== Chlamydomonas reinhardtii Uncharacterized protein (CHLRE_09g403145v5) ==

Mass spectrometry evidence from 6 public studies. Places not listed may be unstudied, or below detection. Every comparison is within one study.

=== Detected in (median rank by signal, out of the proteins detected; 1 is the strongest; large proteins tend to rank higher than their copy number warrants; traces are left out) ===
cultured cells	#2600 of 7100 (3 studies, 1400 to 3600)

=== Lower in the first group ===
high light for 24 h vs normal light [Chlamydomonas reinhardtii cells grown photoautotrophically in TP medium (strains CC-124, CC-125 and CC-4375 IFT46::YFP)]: quantified only in normal light (n=12)

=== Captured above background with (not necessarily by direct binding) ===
HA-tagged uL5 pull-down (chloramphenicol) vs untagged control pull-down [anti-HA pull-downs from Chlamydomonas reinhardtii cells]: 12-fold (n=3)
HA-tagged uS3 pull-down (chloramphenicol) vs wild-type untagged control pull-down [anti-HA pull-downs from Chlamydomonas reinhardtii cells]: quantified only in uS3 chloramphenicol (n=3)
uL5c-HA pull-down vs untagged control, both after 180 min at 40 °C [anti-HA pull-downs of plastid ribosomes (uL5c-HA) from Chlamydomonas reinhardtii CC-1690 cells vs anti-HA pull-downs from Chlamydomonas reinhardtii CC-1690 cells without HA-tagged protein]: quantified only in L5-HA 180 min heat (n=3)